# Rattus norvegicus Fhl2 (Four and a half LIM domains protein 2)

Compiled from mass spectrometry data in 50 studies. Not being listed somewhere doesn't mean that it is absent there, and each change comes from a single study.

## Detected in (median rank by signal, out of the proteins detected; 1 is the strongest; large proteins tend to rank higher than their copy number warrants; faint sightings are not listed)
  heart left ventricle	rank 130 of 3300 (5 studies, 120 to 240)
  glomerulus	rank 180 of 6200 (1 study)
  heart	rank 140 of 2100 (14 studies, middle half 94 to 230)
  right ventricle	rank 170 of 3200 (2 studies, 130 to 210)
  atrial cardiomyocytes	rank 230 of 4400 (1 study)
  heart ventricle	rank 230 of 2100 (1 study)
  left ventricle	rank 360 of 5400 (1 study)
  bone marrow mesenchymal stromal cells	rank 440 of 7300 (1 study)
  cardiomyocytes	rank 340 of 3500 (4 studies, 260 to 1100)
  left atrium	rank 460 of 5600 (1 study)
  right atrium	rank 510 of 5700 (1 study)
  kidney tubules	rank 540 of 5900 (1 study)
  kidney	rank 1000 of 5100 (5 studies, 810 to 1600)
  cardiomyocyte-neuron co-culture	rank 820 of 2500 (1 study)
  cardiac fibroblasts	rank 950 of 2800 (1 study)
  primitive heart tube	rank 1700 of 7100 (1 study)
  hippocampus	rank 2800 of 8000 (3 studies, 2000 to 4700)
  frontal cortex	rank 2400 of 5800 (2 studies, 1600 to 3200)
  testis	rank 1800 of 2800 (1 study)
  lateral septum	rank 2600 of 3800 (1 study)
  brain	rank 3300 of 5500 (2 studies, 1400 to 5100)
  neurointermediate lobe of pituitary	rank 4100 of 7400 (2 studies, 2900 to 5400)
  INS-1E cells	rank 5300 of 10000 (1 study)

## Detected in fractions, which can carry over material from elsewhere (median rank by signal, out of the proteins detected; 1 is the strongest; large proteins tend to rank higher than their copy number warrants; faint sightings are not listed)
  cardiomyocytes, membranes and myofilaments	rank 230 of 1500 (1 study)
  L6 myoblasts, membranes	rank 1600 of 6200 (1 study)

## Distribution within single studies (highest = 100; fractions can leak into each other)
  right ventricle 100, left ventricle 39, left atrium 20, right atrium 18
  heart 100, kidney 1, spleen 1, brain 1, down to testis 1
  kidney 100, lung 21, testis 16
  tumor cell spheroids 100, microvascular fragment spheroids 85, angiotumoroids 48
  fractions of INS-1E cells: nucleus 100, whole 39, cytoplasm 30, membranes 16

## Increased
  1 day of differentiation vs undifferentiated myoblasts [membrane-enriched fraction of rat L6 myoblast cell line differentiated into myotubes]: 1.3-fold (n=3)
  3 days of differentiation vs undifferentiated myoblasts [membrane-enriched fraction of rat L6 myoblast cell line differentiated into myotubes]: 1.7-fold (n=3)
  7-day myotubes vs undifferentiated myoblasts [membrane-enriched fraction of rat L6 myoblast cell line differentiated into myotubes]: 1.5-fold (n=3)

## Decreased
  angiotumoroid (tumor cells plus microvascular fragments) vs tumor cell spheroid [angiotumoroids of primary rat breast tumor cells co-cultured with adipose-derived microvascular fragments in low-attachment culture vs spheroids of primary rat breast tumor cells grown in low-attachment culture]: 2.1-fold (n=4)
  angiotumoroid (tumor cells plus microvascular fragments) vs microvascular fragment spheroid [angiotumoroids of primary rat breast tumor cells co-cultured with adipose-derived microvascular fragments in low-attachment culture vs spheroids of rat adipose-derived microvascular fragments grown in low-attachment culture]: 1.8-fold (n=4)
  15 days vs day of myocardial infarction, untreated [heart tissue of rats]: 1.7-fold (n=3)
  Rbm20 knockout vs wild type [ventricular heart tissue of 3-week-old rats]: 2.6-fold (n=8)
  Tbx18 transduction vs GFP transduction [neonatal rat ventricular myocytes in culture]: 1.6-fold (n=5)
  3D spheroid culture vs 2D monolayer culture [primary cells from DMBA-induced mammary tumours of female Wistar rats, expanded in culture]: 1.6-fold (n=5)

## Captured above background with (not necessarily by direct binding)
  AKAP2 immunoprecipitation vs control IgG [anti-AKAP2 immunoprecipitations from primary rat cardiac fibroblasts]: 2.9-fold (n=3)

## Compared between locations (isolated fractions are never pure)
  defect callus with scaffold vs contralateral bone, non-diabetic rats, 21 days [femoral bone tissue of rats]: 1.6-fold higher (n=4)
  defect callus with scaffold vs contralateral bone, diabetic rats, 21 days [femoral bone tissue of rats]: 1.3-fold higher (n=4)
  cytoplasm vs total lysate [Rattus norvegicus INS-1E cells]: 2-fold lower (n=3)
  membrane fraction vs total lysate [Rattus norvegicus INS-1E cells]: 3-fold lower (n=3)
  nucleus vs total lysate [Rattus norvegicus INS-1E cells]: 2.4-fold higher (n=3)
  kidney vs lung [Rattus norvegicus]: 4.6-fold higher (n=8, technical repeats)
  tubules vs glomeruli, after ex vivo perifusion [Rattus norvegicus]: 2.9-fold lower (n=3)
  lung vs kidney [Rattus norvegicus]: 4.7-fold lower (n=4)
  right atrium vs right ventricle [heart tissue of rats]: 4.9-fold lower (n=3)
  skeletal muscle vs heart [Rattus norvegicus]: quantified only in heart (n=8, technical repeats)
  testis vs kidney [Rattus norvegicus]: 5.7-fold lower (n=4)